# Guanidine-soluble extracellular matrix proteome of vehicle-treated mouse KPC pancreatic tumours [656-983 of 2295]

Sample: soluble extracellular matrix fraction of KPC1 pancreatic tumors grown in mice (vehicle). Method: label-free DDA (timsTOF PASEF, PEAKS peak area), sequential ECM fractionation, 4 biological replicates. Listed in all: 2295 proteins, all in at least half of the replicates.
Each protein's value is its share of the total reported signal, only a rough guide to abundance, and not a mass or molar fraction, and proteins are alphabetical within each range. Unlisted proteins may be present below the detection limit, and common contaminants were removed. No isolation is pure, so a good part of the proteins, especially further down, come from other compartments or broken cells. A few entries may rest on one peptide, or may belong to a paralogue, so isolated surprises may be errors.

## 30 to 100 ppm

Abcf2
Acadl
Acot7
Acta2
Actr3
Add1
Adgre5
Adrm1
Ak1
Akap8
Akr1b1
Aldh1l1
Angptl2
Anp32b
Anxa6
Apcs
Apoa1
Apoh
Arhgef2
Arhgef7
Arpc2
Atp5f1d
Atp5mf
Atp6v1b2
Bag2
Bag3
Bag6
Basp1
Bub3
C4b
Calcoco1
Cat
Cbfb
Ccar1
Ccar2
Ccdc47
Cd74
Cdc37
Cdc5l
Cep55
Cgn
Cgnl1
Chchd6
Chtop
Cisd1
Cltb
Col16a1
Copa
Cox6c
Cpsf7
Crip2
Cstf2
Ctbp1
Dars1
Ddx46
Ddx6
Dkc1
Dlst
Dsg2
Dync1i2
Dync1li1
Dynll1
Eif3g
Eif3i
Eif4a3
Eif4b
Eln
Emc2
Eps15
Ezr
Fam83h
Fam98b
Fbln1
Fbln5
Filip1l
Flii
Fmod
Fth1
Gcc2
Glyr1
Golim4
Gorasp2
Gpx1
Gpx4
Grb2
H1-1
H1-5
H2-K1
Hdgf
Hnrnpdl
Hnrnpll
Hspa4
Idh2
Idh3a
Ik
Ilk
Itgb4
Jup
Khdrbs1
Klc4
Lama2
Lama3
Lgals6
Lonp1
Lox
Lrrc59
Luc7l3
Mapre1
Mbd2
Mdh2
Mov10
Msn
Mtco2
Mthfd1
Myl9
Myo1b
Myo6
Ndufa12
Ndufa5
Ndufa6
Ndufs7
Nifk
Nol7
Nop58
Nup133
Nup155
Nup37
Nxf1
Ociad1
Ogt
Olfm4
Os9
Otub1
P3h1
Paf1
Pcm1
Pdhb
Pea15
Pebp1
Pfkp
Phldb2
Plin2
Plin3
Polr2c
Por
Prdx3
Prdx5
Psmd11
Psme1
Ptges3
Ptpn6
Ptrh2
Ranbp3
Rbm10
Rbm22
Rbm47
Rbms1
Rbmxl1
Rbp1
Rela
Rmdn3
Rpl10a
Rpl13a
Rpl23a
Rpl29
Rpl36a
Rpl38
Rps27l
Rps5
Rtn4
RTRAF
S100a8
Safb2
Scfd1
Sdf2l1
Sdhb
Sec23b
Sec23ip
Selenof
Serpina3k
Serpina3n
Sf3a2
Sf3b3
Sfxn3
Skt
Slc25a3
Smarca5
Smarcc2
Snap23
Snrnp40
Snrpg
Snx2
Snx6
Specc1
Srrm1
Ssrp1
St13
Stip1
Suclg1
Supt16h
Svil
Synpo
Tgfb1
Tnn
Tor1aip1
Tp53bp1
Tpd52l2
Triobp
Tuba1c
Tubb4b
Twf1
Ubxn1
Usp5
Vasp
Wars1
Wdr77
Ywhab
Ywhah
Znrd2

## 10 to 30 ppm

Aars1
Acly
Acsl4
Actl6a
Aldh18a1
App
Appl2
Atp2a2
Atp5pb
Atp6v1g1
Bmper
Btf3
C1qb
Carhsp1
Cast
Ccdc6
Cmpk1
Cnn2
Ctnnb1
Dab2
Dpf2
Efemp1
Eftud2
Eps8
Fkbp10
Fkbp15
Fkbp5
Fkbp8
Fmr1
Fscn1
Ftl1
Fxr2
Gar1
Gc
Gda
Gigyf2
Gmps
Gnb1
Gspt1
H2-D1
H2ac12
Hsd17b10
Hspa4l
IG-K
IGHC
Ighg2b
Irf2bp2
Itga6
Larp1
Las1l
Lrrfip1
Lsp1
Mad1l1
Marcks
Mbnl1
Mcm2
Mif
Mtpn
Ndufa4
Ndufs5
Nme2
Nosip
Npm3
Nsun2
Nucb1
Opa1
Pabpn1
Pde4dip
Pfdn2
Pgam1
Pgrmc1
Phldb1
Plekha6
Polr2a
Ppp1r18
Prdx6
Pzp
Ran
Ranbp1
Rbfox2
Rbpms
Rock2
Rpl26
Rpl35a
Rpn2
Rps7
S100a6
Sec16a
Septin8
Serpinf2
Set
Sf3b5
Shmt2
Slc25a12
Slc25a4
Soat1
Sparc
Stat3
Suclg2
Tax1bp3
Timm50
Tmsb10
Tradd
Trim25
Txlna
Ubap2
Ylpm1
Zbtb20
Znf512